**Haloferax volcanii purM (phosphoribosylformylglycinamidine cyclo-ligase)**

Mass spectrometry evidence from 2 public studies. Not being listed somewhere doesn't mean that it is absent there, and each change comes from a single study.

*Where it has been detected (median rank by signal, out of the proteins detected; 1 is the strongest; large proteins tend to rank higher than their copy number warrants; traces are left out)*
* cultured cells	rank 950 of 2200 (1 study)

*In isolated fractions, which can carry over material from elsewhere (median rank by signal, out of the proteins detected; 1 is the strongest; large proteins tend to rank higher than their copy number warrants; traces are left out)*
* cultured cells, soluble fraction	rank 360 of 2200 (1 study)
* cultured cells, membranes	rank 580 of 2200 (1 study)